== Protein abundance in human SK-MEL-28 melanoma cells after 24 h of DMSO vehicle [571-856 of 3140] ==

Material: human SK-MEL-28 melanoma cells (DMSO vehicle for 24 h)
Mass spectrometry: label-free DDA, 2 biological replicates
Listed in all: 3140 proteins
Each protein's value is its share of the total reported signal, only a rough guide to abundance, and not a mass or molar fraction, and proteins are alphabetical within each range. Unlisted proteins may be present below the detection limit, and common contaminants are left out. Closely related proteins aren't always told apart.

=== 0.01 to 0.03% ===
AARS1 [P49588]
ACAD9 [Q9H845]
ACTB [P60709]
ACTL6A [O96019]
ACTR2 [P61160]
AFG3L2 [Q9Y4W6]
AGPS [O00116]
AKR1A1 [P14550]
AKR7A2 [O43488]
ALDH7A1 [P49419]
ALDOC [P09972]
ANXA4 [P09525]
AP2A1 [O95782]
AP2B1 [P63010]
APEX1 [P27695]
API5 [Q9BZZ5]
ARHGDIA [P52565]
ARHGEF2 [Q92974]
ARPC3 [O15145]
ATP5F1D [P30049]
ATP5ME [P56385]
ATP6V0A1 [Q93050]
ATP6V1C1 [P21283]
ATP6V1E1 [P36543]
BLTP2 [Q14667]
BOLA2 [Q9H3K6]
BRIX1 [Q8TDN6]
BTF3 [P20290]
C1QBP [Q07021]
CACYBP [Q9HB71]
CAPRIN1 [Q14444]
CBR1 [P16152]
CBX3 [Q13185]
CCAR2 [Q8N163]
CCDC47 [Q96A33]
CD44 [P16070]
CDC37 [Q16543]
CDC42 [P60953]
CEACAM1 [P13688]
CLCN7 [P51798]
CLTA [P09496]
COMT [P21964]
COPB1 [P53618]
COPB2 [P35606]
COPG1 [Q9Y678]
COTL1 [Q14019]
CPNE1 [Q99829]
CPOX [P36551]
CSDE1 [O75534]
CTSZ [Q9UBR2]
CYC1 [P08574]
CYP27A1 [Q02318]
DBR1 [Q9UK59]
DDT [P30046]
DDX46 [Q7L014]
DECR1 [Q16698]
DEK [P35659]
DIABLO [Q9NR28]
DIMT1 [Q9UNQ2]
DKC1 [O60832]
DLAT [P10515]
DTYMK [P23919]
DUT [P33316]
DYNLL1 [P63167]
EIF2A [Q9BY44]
EIF2S1 [P05198]
EIF2S2 [P20042]
EIF3D [O15371]
EIF6 [P56537]
ELOC [Q15369]
EMC1 [Q8N766]
EMD [P50402]
ERAP1 [Q9NZ08]
ERO1A [Q96HE7]
ERP44 [Q9BS26]
FABP5 [Q01469]
FAM162A [Q96A26]
FARSA [Q9Y285]
FAU [P62861]
FKBP4 [Q02790]
FN1 [P02751]
FTSJ3 [Q8IY81]
FUS [P35637]
FXR1 [P51114]
G6PD [P11413]
GALNT2 [Q10471]
GART [P22102]
GBA1 [P04062]
GCN1 [Q92616]
GGH [Q92820]
GNAI2 [P04899]
GNL3 [Q9BVP2]
GRPEL1 [Q9HAV7]
GSS [P48637]
GTPBP4 [Q9BZE4]
H2AC21 [Q8IUE6]
H2AX [P16104]
H2BC12 [O60814]
HACD3 [Q9P035]
HADH [Q16836]
HDGF [P51858]
HK1 [P19367]
HM13 [Q8TCT9]
HMGA2 [P52926]
HMGN1 [P05114]
HMOX1 [P09601]
HNRNPA0 [Q13151]
HNRNPDL [O14979]
HNRNPF [P52597]
HNRNPH3 [P31942]
IARS1 [P41252]
ICAM1 [P05362]
IDH2 [P48735]
IGF2BP3 [O00425]
KARS1 [Q15046]
KPNA2 [P52292]
KRR1 [Q13601]
KTN1 [Q86UP2]
LAMP1 [P11279]
LAMP2 [P13473]
LEMD2 [Q8NC56]
LGALS3BP [Q08380]
LMAN2 [Q12907]
LRPAP1 [P30533]
LRRC47 [Q8N1G4]
MANF [P55145]
MARS1 [P56192]
MCCC2 [Q9HCC0]
MELTF [P08582]
MGST3 [O14880]
MLANA [Q16655]
MMP14 [P50281]
MRPL12 [P52815]
MRTO4 [Q9UKD2]
MT-CO2 [P00403]
MTHFD2 [P13995]
MVP [Q14764]
MYL12B [O14950]
MYOF [Q9NZM1]
NAMPT [P43490]
NAP1L4 [Q99733]
NCLN [Q969V3]
NDC1 [Q9BTX1]
NDUFS3 [O75489]
NMT1 [P30419]
NOC2L [Q9Y3T9]
NOMO2 [Q5JPE7]
NUDT21 [O43809]
NUP50 [Q9UKX7]
OXCT1 [P55809]
P4HA1 [P13674]
PACSIN2 [Q9UNF0]
PDHB [P11177]
PEPD [P12955]
PGAM5 [Q96HS1]
PGRMC1 [O00264]
PLOD1 [Q02809]
PMPCB [O75439]
PPIF [P30405]
PPP1CB [P62140]
PPT1 [P50897]
PREB [Q9HCU5]
PRMT1 [Q99873]
PRPF19 [Q9UMS4]
PSAP [P07602]
PSMA2 [P25787]
PSMA4 [P25789]
PSMA5 [P28066]
PSMA6 [P60900]
PSMB1 [P20618]
PSMB4 [P28070]
PSMB5 [P28074]
PSMB6 [P28072]
PSMC1 [P62191]
PSMC3 [P17980]
PSMC5 [P62195]
PSMD1 [Q99460]
PSMD12 [O00232]
PSMD14 [O00487]
PSMD4 [P55036]
PSMD6 [Q15008]
PSME3 [P61289]
PSPC1 [Q8WXF1]
PTGES3 [Q15185]
PTPN1 [P18031]
PYGL [P06737]
QDPR [P09417]
RAB14 [P61106]
RAB27A [P51159]
RAB6A [P20340]
RANBP1 [P43487]
RANGAP1 [P46060]
RBBP4 [Q09028]
RBM28 [Q9NW13]
RBM39 [Q14498]
RCC1 [P18754]
RCN3 [Q96D15]
RDX [P35241]
RECQL [P46063]
REEP5 [Q00765]
RER1 [O15258]
RHEB [Q15382]
RHOA [P61586]
RPA1 [P27694]
RPL36AL [Q969Q0]
RPL37 [P61927]
RPL38 [P63173]
RRP12 [Q5JTH9]
S100A10 [P60903]
S100A13 [Q99584]
SACM1L [Q9NTJ5]
SAFB [Q15424]
SCIN [Q9Y6U3]
SCP2 [P22307]
SDHA [P31040]
SEC13 [P55735]
SEC31A [O94979]
SEC61B [P60468]
SEPTIN7 [Q16181]
SF1 [Q15637]
SF3A3 [Q12874]
SH3BGRL3 [Q9H299]
SIRPA [P78324]
SLC27A3 [Q5K4L6]
SMARCA5 [O60264]
SMC2 [O95347]
SNCA [P37840]
SNRPA [P09012]
SNRPA1 [P09661]
SNRPB2 [P08579]
SNRPD1 [P62314]
SNRPG [P62308]
SNX5 [Q9Y5X3]
SOD2 [P04179]
SPCS2 [Q15005]
SQOR [Q9Y6N5]
SQSTM1 [Q13501]
SRI [P30626]
SRRT [Q9BXP5]
SRSF2 [Q01130]
SSR4 [P51571]
STAU1 [O95793]
STMN1 [P16949]
STRAP [Q9Y3F4]
STT3A [P46977]
STT3B [Q8TCJ2]
STX7 [O15400]
STXBP1 [P61764]
SUCLG1 [P53597]
SYNCRIP [O60506]
TARDBP [Q13148]
TARS1 [P26639]
TBCA [O75347]
TECR [Q9NZ01]
TIMM44 [O43615]
TM9SF2 [Q99805]
TMED9 [Q9BVK6]
TMEM33 [P57088]
TMEM43 [Q9BTV4]
TMX1 [Q9H3N1]
TNC [P24821]
TOMM40 [O96008]
TOR1AIP1 [Q5JTV8]
TPM3 [P06753]
TRMT6 [Q9UJA5]
TRPV2 [Q9Y5S1]
TSN [Q15631]
TSPO [P30536]
TUBB3 [Q13509]
U2AF1 [Q01081]
UBE2L3 [P68036]
UBE2V1 [Q13404]
UGDH [O60701]
UPF1 [Q92900]
UPP1 [Q16831]
UQCRB [P14927]
UQCRQ [O14949]
USO1 [O60763]
UTP20 [O75691]
VARS1 [P26640]
WARS1 [P23381]
WDR12 [Q9GZL7]
YARS1 [P54577]
YWHAB [P31946]
YWHAH [Q04917]
ZFR [Q96KR1]